## Trypsin surface shaving versus buffer control in live Helicobacter pylori J99, 30 minutes [1-233 of 466]

Live H. pylori J99 cells were exposed to trypsin or to buffer alone for 30 minutes before the supernatant was separated from the bacteria and analysed. Peptides cut from surface-exposed proteins accumulate in the trypsin-treated supernatant. Abundant cytoplasmic proteins from the few cells that lyse contribute a background to both conditions.

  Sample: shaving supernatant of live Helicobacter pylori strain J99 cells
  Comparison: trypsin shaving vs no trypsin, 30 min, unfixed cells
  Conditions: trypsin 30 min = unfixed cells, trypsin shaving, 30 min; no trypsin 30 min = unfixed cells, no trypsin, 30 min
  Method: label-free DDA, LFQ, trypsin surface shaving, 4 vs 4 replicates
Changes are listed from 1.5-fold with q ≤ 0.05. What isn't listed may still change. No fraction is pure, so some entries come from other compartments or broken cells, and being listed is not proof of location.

Of 765 proteins compared, 275 were higher and 191 lower in “trypsin 30 min” than in “no trypsin 30 min”.

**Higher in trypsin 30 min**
gene name,accession,protein,factor
jhp_0552,Q9ZLM7,Putative,440×
ftsH,Q9ZM66,ATP-dependent zinc metalloprotease FtsH,180×
tonB,Q9ZJP4,Protein TonB,160×
jhp_0444,Q9ZLY2,Neuraminyllactose-binding hemagglutinin,140×
jhp_0173,Q9ZMP5,Putative,140×
exbD,Q9ZJP5,Biopolymer transport protein ExbD,120×
babB,Q9ZJY3,Outer membrane protein-adhesin,96×
jhp_0534,Q9ZLP4,Putative,80×
cagE,Q9ZLT4,Type IV secretion system protein CagE,76×
jhp_1103,Q9ZK39,Outer membrane function,72×
deaD,Q9ZMI8,DEAD-box ATP-dependent RNA helicase RhpA,70×
jhp_1054,Q9ZK87,Outer membrane protein,65×
secA,Q9ZL57,Protein translocase subunit SecA,60×
rpsQ,P66450,Small ribosomal subunit protein uS17,54×
jhp_0718,Q9ZL62,Putative,50×
jhp_0320,Q9ZMA2,Putative,41×
jhp_0418,Q9ZM06,Putative,40×
atpC,Q9ZK82,ATP synthase epsilon chain,40×
rpsC,Q9ZJR9,Small ribosomal subunit protein uS3,39×
jhp_0126,Q9ZMU2,Putative,39×
jhp_1355,Q9ZJF7,Motility protein,38×
rlpA,Q9ZJ38,Endolytic peptidoglycan transglycosylase RlpA,37×
ftsA,Q9ZKM3,Cell division protein FtsA,37×
jhp_0776,Q9ZL06,Putative,36×
jhp_1346,Q9ZJG5,Outer membrane protein,36×
jhp_1008,Q9ZKD1,Outer membrane protein,30×
ffh,Q9ZK62,Signal recognition particle protein,29×
hom,Q9ZL20,Homoserine dehydrogenase,26×
jhp_0237,Q9ZMI3,Outer membrane protein,24×
cagT,Q9ZLU5,CAG pathogenicity island protein 12,24×
dnaX,Q9ZLC5,DNA polymerase III subunit gamma/tau,24×
jhp_0543,Q9ZLN5,Putative,23×
jhp_1350,Q9ZJG2,Penicillin-binding protein activator LpoB,23×
babA,Q9ZKV2,Outer membrane protein-adhesin,23×
uvrA,Q9ZLD6,UvrABC system protein A,23×
rplP,Q9ZJS0,Large ribosomal subunit protein uL16,21×
minD,Q9ZMA8,Septum site-determining protein MinD,20×
jhp_0095,Q9ZMX0,Methyl-accepting chemotaxis protein (MCP),20×
jhp_0975,Q9ZKG1,Putative,18×
trpS,Q9ZJX4,Tryptophan--tRNA ligase,18×
jhp_0772,Q9ZL10,Putative,17×
fucU,Q9ZKD7,"Alpha-(1,3)-fucosyltransferase",16×
jhp_0502,Q9ZLS5,Putative,16×
rpsK,Q9ZJT3,Small ribosomal subunit protein uS11,16×
orf8,Q9ZLV5,Cag island protein,16×
jhp_0600,Q9ZLH9,Outer membrane protein assembly factor BamA,16×
hopA,Q9ZMK5,Outer membrane protein/porin,16×
jhp_0438,Q9ZLY7,Outer membrane protein,15×
jhp_1356,Q9ZJF6,Putative,14×
jhp_0212,Q9Z390,Outer membrane protein,14×
fliG,Q9ZM96,Flagellar motor switch protein FliG,14×
rplS,Q9ZK67,Large ribosomal subunit protein bL19,14×
accD,Q9ZKQ1,Acetyl-coenzyme A carboxylase carboxyl transferase subunit beta,13×
jhp_0775,Q9ZL07,Putative,13×
fixP,Q9ZMT3,Cytochrome c oxidase subunit III,13×
jhp_0011,Q9ZN48,Putative,13×
ftsY,Q9ZL80,Signal recognition particle receptor FtsY,12×
orf13/14,Q9ZLV0,Cag island protein,12×
infB,Q9ZM46,Translation initiation factor IF-2,12×
mreB,Q9ZJL9,Cell shape-determining protein MreB,12×
frpB_3,Q9ZJA8,IRON-REGULATED OUTER MEMBRANE PROTEIN,11×
rpsH,P66622,Small ribosomal subunit protein uS8,11×
jhp_0609,P64664,UPF0763 protein jhp_0609,11×
lpxD,Q9ZMN6,UDP-3-O-acylglucosamine N-acyltransferase,11×
prs,Q9ZLA1,Ribose-phosphate pyrophosphokinase,10×
rplV,Q9ZJR8,Large ribosomal subunit protein uL22,10×
rpsB,Q9ZJ70,Small ribosomal subunit protein uS2,10×
jhp_0580,Q9ZLJ9,Putative,9.2×
accA,Q9ZLS3,Acetyl-coenzyme A carboxylase carboxyl transferase subunit alpha,9.2×
rnj,Q9ZJI6,Ribonuclease J,9.1×
dnaJ,Q9ZJQ2,Chaperone protein DnaJ,8.9×
jhp_0119,Q9ZMU8,Putative,8.8×
rpsL,P0A0X5,Small ribosomal subunit protein uS12,8.4×
miaB,Q9ZMG6,tRNA-2-methylthio-N(6)-dimethylallyladenosine synthase,8×
jhp_0125,Q9ZMU3,Putative,7.8×
metK,Q9ZMN5,S-adenosylmethionine synthase,7.7×
pgbA,Q9ZLW8,Plasminogen-binding protein PgbA,7.5×
mqo,Q9ZMY5,Malate:quinone oxidoreductase,7.4×
jhp_1413,Q9ZJA0,Putative,7.4×
rplM,Q9ZMY6,Large ribosomal subunit protein uL13,6.9×
rplD,Q9ZJR5,Large ribosomal subunit protein uL4,6.8×
jhp_0789,Q9ZKZ3,Probable ATP-binding protein YbiT,6.7×
jhp_0649,Q9ZLD1,Outer membrane protein,6.2×
lon,Q9ZJL3,Lon protease,6.1×
jhp_0821,Q9ZKW3,Probable iron chelatin transport ATP-binding protein jhp_0821,5.9×
hsdR_2,Q9ZKZ8,Type I restriction enzyme endonuclease subunit,5.7×
rplW,P66120,Large ribosomal subunit protein uL23,5.6×
jhp_0857,Q9ZKS8,Outer membrane protein,5.5×
rpsO,Q9ZM39,Small ribosomal subunit protein uS15,5.3×
flhF,Q9ZM34,Flagellar biosynthesis protein FlhF,5.3×
rpsE,P66573,Small ribosomal subunit protein uS5,5.3×
gyrB,Q9ZLX3,DNA gyrase subunit B,5.2×
nusG,Q9ZK20,Transcription termination/antitermination protein NusG,5.2×
lepA,Q9ZM93,Elongation factor 4,5.2×
carA,Q9ZJY9,Carbamoyl phosphate synthase small chain,5.2×

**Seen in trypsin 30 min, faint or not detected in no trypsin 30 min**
gene,accession,name,replicates detected
secD,Q9ZJ66,Protein translocase subunit SecD,4/4
jhp_0501,Q9ZLS6,Putative,4/4
jhp_1022,Q9ZKB7,Outer membrane protein,4/4
jhp_1381,Q9ZJD1,36 kDa antigen,4/4
fliL,Q9ZL35,Flagellar protein FliL,4/4
orf15,Q9ZLU9,Cag island protein,4/4
jhp_0530,Q9ZLP8,Putative,4/4
jhp_0581,Q9ZLJ8,Outer membrane protein,4/4
jhp_0169,Q9ZMP9,Putative,4/4
cagN,Q9ZLU0,Cag island protein,4/4
jhp_0369,Q9ZM54,Putative,4/4
orf6,Q9ZLV7,Cag island protein,4/4
ftsK,Q9ZM87,DNA translocase FtsK,4/4
motB,Q9ZL29,Motility protein B,4/4
pgbB,Q9ZKY5,Plasminogen-binding protein PgbB,4/4
jhp_0269,Q9ZMF1,Putative,4/4
tonB_1,Q9ZLP9,SIDEROPHORE-MEDIATED IRON TRANSPORT PROTEIN,4/4
jhp_0136,Q9ZMT2,Putative,4/4
orf17,Q9ZLU7,Cag island protein,4/4
jhp_0075,Q9ZMY7,Methyl-accepting chemotaxis protein (MCP),4/4
jhp_0882,Q9ZKQ3,Putative,4/4
jhp_1276,Q9ZJM9,Putative,4/4
jhp_0200,Q9ZML8,Transporter,4/4
jhp_1383,Q9ZJC9,Putative,4/4
rnc,Q9ZLH2,Ribonuclease 3,4/4
virD4,Q9ZLV3,"Cag island protein, DNA transfer protein",4/4
jhp_1372,Q9ZJE0,Putative,4/4
pflA,Q9ZJV3,FLAGELLAR FUNCTIONAL PROTEIN,4/4
ftsH_1,Q9ZME9,ATP-DEPENDENT ZINC METALLOPEPTIDASE,4/4
murF,Q9ZLA3,D-ALANYL-D-ALANINE-ADDING ENZYME,4/4
jhp_0385,Q9ZM38,Putative,4/4
waaA,Q9ZKP4,3-deoxy-D-manno-octulosonic acid transferase,4/4
jhp_0520,Q9ZLQ8,Putative,4/4
orf18,Q9ZLU6,Cag island protein,4/4
vdlC,Q9ZKW1,Probable short-chain type dehydrogenase/reductase VdlC,4/4
dnaA,Q9ZJ96,Chromosomal replication initiator protein DnaA,4/4
jhp_1456,Q9ZJ59,Putative,4/4
jhp_0687,Q9ZL93,Putative,4/4
jhp_1455,Q9ZJ60,Putative,4/4
comB1,Q9ZN26,DNA transformation competancy,4/4
jhp_1171,Q9ZJX7,Putative,4/4
metN,Q9ZJ34,Methionine import ATP-binding protein MetN,4/4
nuoH,Q9ZJW0,NADH-quinone oxidoreductase subunit H,4/4

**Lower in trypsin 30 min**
gene,accession,description,factor
jhp_0306,Q9ZMB5,phospholipase D,15×
tpiA,Q9ZMN8,Triosephosphate isomerase,9.8×
jhp_0189,Q9ZMM9,Putative,7.5×
jhp_1472,Q9ZJ45,Lipoprotein,6.6×
jhp_0190,Q9ZMM8,Putative,6.5×
folB,Q9ZJB0,DIHYDRONEOPTERIN ALDOLASE,5.4×
jhp_1207,Q9ZJU1,TRANSCRIPTIONAL REGULATOR,5.2×
jhp_0118,Q9ZMU9,Putative,4.4×
jhp_0557,Q9ZLM2,Putative,4.1×
jhp_1163,Q9ZJY4,Putative,4×
pyrC,Q9ZLQ0,Dihydroorotase,3.8×
fldA,Q9ZK53,Flavodoxin,3.8×
fabZ,Q9ZJL6,3-hydroxyacyl-[acyl-carrier-protein] dehydratase FabZ,3.8×
jhp_0350,Q9ZM72,Putative,3.7×
jhp_1144,Q9ZK03,Putative,3.6×
nnr,Q9ZJM4,Bifunctional NAD(P)H-hydrate repair enzyme Nnr,3.5×
rplX,Q9ZJS3,Large ribosomal subunit protein uL24,3.4×
jhp_1370,Q9ZJE2,Flagella basal body P-ring formation protein FlgA,3.1×
alr,Q9ZKQ9,Alanine racemase,3.1×
argS,Q9ZMB9,Arginine--tRNA ligase,3.1×
fliS,Q9ZL90,Flagellar secretion chaperone FliS,3×
jhp_1205,Q9ZJU3,Putative,2.9×
thyX,Q9ZJ93,Flavin-dependent thymidylate synthase,2.9×
jhp_0648,Q9ZLD2,Putative,2.9×
flgE,Q9ZKY0,Flagellar hook protein FlgE,2.8×
jhp_0766,Q9ZL16,Putative,2.8×
jhp_0858,Q9ZKS7,Probable tautomerase jhp_0858,2.8×
jhp_0966,Q9ZKH0,Putative,2.7×
jhp_0457,Q9ZLW9,Putative,2.7×
ppiA,Q9ZJH5,Peptidyl-prolyl cis-trans isomerase,2.7×
czcB_1,Q9ZKN1,Cation efflux system protein,2.7×
pepA,Q9ZLR1,Cytosol aminopeptidase,2.7×
jhp_0657,Q9ZLC3,Putative,2.7×
dapB,Q9ZLW6,4-hydroxy-tetrahydrodipicolinate reductase,2.7×
jhp_1246,Q9ZJQ8,Putative,2.7×
ggt,Q9ZK95,Glutathione hydrolase proenzyme,2.7×
htrA,Q9ZM18,PROTEASE DO,2.7×
jhp_0778,Q9ZL04,"UDP-N-acetylglucosamine 4,6-dehydratase",2.6×
jhp_0902,Q9ZKN3,Putative,2.6×
pta,Q9ZKU4,Phosphate acetyltransferase,2.6×
jhp_1112,Q9ZK30,carbonic anhydrase,2.6×
hypA,P0A0U5,Hydrogenase maturation factor HypA,2.5×
rdxA,Q9ZKP7,Oxygen-insensitive NADPH nitroreductase,2.5×
jhp_1385,Q7DFL8,Putative,2.5×
jhp_0590,Q9ZLI9,LYTIC MUREIN TRANSGLYCOSYLASE,2.5×
deoD,Q9ZK38,Purine nucleoside phosphorylase DeoD-type,2.5×
panB,Q9ZM56,3-methyl-2-oxobutanoate hydroxymethyltransferase,2.5×
orf1,Q9ZMG8,Putative,2.5×
gatC,Q9ZKM6,Glutamyl-tRNA(Gln) amidotransferase subunit C,2.4×
jhp_0586,Q9ZLJ3,Oxidoreductase,2.4×
luxS,Q9ZMW8,S-ribosylhomocysteine lyase,2.4×
jhp_0995,P64660,Uncharacterized protein jhp_0995,2.4×
porD,Q7DFM1,Pyruvate ferrodoxin oxidoreductase,2.4×
oorD,Q9ZLP2,SUBUNIT OF 2-OXOGLUTARATE OXIDOREDUCTASE,2.4×
rpmE,P66186,Large ribosomal subunit protein bL31,2.4×
mtnN,Q9ZMY2,Aminodeoxyfutalosine nucleosidase,2.4×
jhp_0879,Q9ZKQ6,RutC family protein jhp_0879,2.3×
jhp_1148,Q9ZJZ9,Cytochrome c-553,2.3×
thrC,Q9ZMX5,Threonine synthase,2.3×
gdhA,Q9ZKD8,NADP-specific glutamate dehydrogenase,2.3×
jhp_0843,Q9ZKU2,Basal-body rod modification protein FlgD,2.3×
jhp_0420,Q9ZM05,Putative,2.3×
trxB,Q9ZL18,Thioredoxin reductase,2.2×
dnaN,Q9ZLX4,Beta sliding clamp,2.2×
cagD,Q9ZLT3,Cag island protein,2.2×
dppA,Q9ZMD7,PERIPLASMIC DIPEPTIDE TRANSPORT SUBSTRATE-BINDING PROTEIN,2.2×
zwf,Q9ZKB2,Glucose-6-phosphate 1-dehydrogenase,2.2×
dps,Q9ZMJ1,DNA protection during starvation protein,2.2×
tgt,Q9ZMF4,Queuine tRNA-ribosyltransferase,2.2×
ilvC,Q9ZMA9,Ketol-acid reductoisomerase (NADP(+)),2.2×
groES,P0A0R4,Co-chaperonin GroES,2.2×
ackA,Q9ZKU5,Acetate kinase,2.2×
queF,Q9ZJJ9,NADPH-dependent 7-cyano-7-deazaguanine reductase,2.1×
rpsS,Q9ZJR7,Small ribosomal subunit protein uS19,2.1×
jhp_0602,Q9ZLH7,PROCESSING PROTEASE,2.1×
ribC,Q9ZJ35,Riboflavin synthase,2.1×
jhp_0437,Q9ZLY8,Catalase-related peroxidase,2.1×
pyrB,Q9ZM81,Aspartate carbamoyltransferase catalytic subunit,2.1×
ispB,Q9ZMJ4,OCTAPRENYL-DIPHOSPHATE SYNTHASE,2.1×
jhp_0658,Q9ZLC2,Putative,2.1×
tal,Q9ZJC5,Transaldolase,2.1×
speA,Q9ZKH4,Arginine decarboxylase,2.1×
dapA,Q9ZM13,4-hydroxy-tetrahydrodipicolinate synthase,2.1×
moeA,Q9ZMR0,Molybdopterin molybdenumtransferase,2.1×
sodB,Q9ZKE6,Superoxide dismutase [Fe],2.1×
aspB,Q9ZLG5,Aminotransferase,2.1×
jhp_0628,Q9ZLF2,Putative,2.1×
jhp_1206,Q9ZJU2,Putative,2.1×
dut,Q9ZKY3,Deoxyuridine 5'-triphosphate nucleotidohydrolase,2.1×
jhp_0262,Q9ZMF8,Ferredoxin,2.1×
jhp_0546,Q9ZLN2,Methyl-accepting chemotaxis protein (MCP),2×
jhp_0253,Q9ZMG7,Putative,2×
jhp_0839,Q9ZKU6,Putative,2×
jhp_0227,Q9ZMJ2,Putative,2×
copP,Q9ZM70,COP-associated protein,2×

Many of the top increases are outer membrane proteins and adhesins (BabB, jhp_1054, jhp_1103, jhp_0237), TonB and ExbD, and components of the Cag type IV secretion system. CagN and two other Cag island proteins are detected only with trypsin. The uncharacterised protein jhp_0775, later taken forward as a vaccine candidate, rises about 13-fold. Inner-membrane and cytoplasmic proteins such as FtsH, SecA and ribosomal uS3 and uS17 also increase, so enrichment alone does not establish outer-surface location.